lon1 – Lon protease 1, Bacillus subtilis

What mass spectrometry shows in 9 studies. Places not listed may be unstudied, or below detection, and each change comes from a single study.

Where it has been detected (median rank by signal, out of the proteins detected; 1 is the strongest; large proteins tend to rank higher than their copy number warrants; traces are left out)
  spores [#140 of 1300 (1 study)]
  pellicle biofilm [#330 of 2500 (1 study)]
  spores and germinating cells [#310 of 1500 (1 study)]
  cultured cells [#390 of 1700 (6 studies, 98 to 670)]

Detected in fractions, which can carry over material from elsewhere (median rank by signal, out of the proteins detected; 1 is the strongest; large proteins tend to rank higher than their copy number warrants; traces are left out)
  cultured cells, soluble fraction [#360 of 1700 (1 study)]

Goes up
  Bacillus subtilis PY79 wild-type cells; 3% ethanol (60 min) vs untreated: 2.2× (n=3)
  Bacillus subtilis PY79 cells with clean deletion of rsbRA-rsbS and all other stressosome components; 3% ethanol (60 min) vs untreated, in stressosome deletion strain: 1.8× (n=3)
  Bacillus subtilis PY79 cells with stop codons in rsbRA and rsbS and deletion of other stressosome components; 3% ethanol (60 min) vs untreated, in rsbRA/rsbS stop-codon strain: 2.1× (n=3)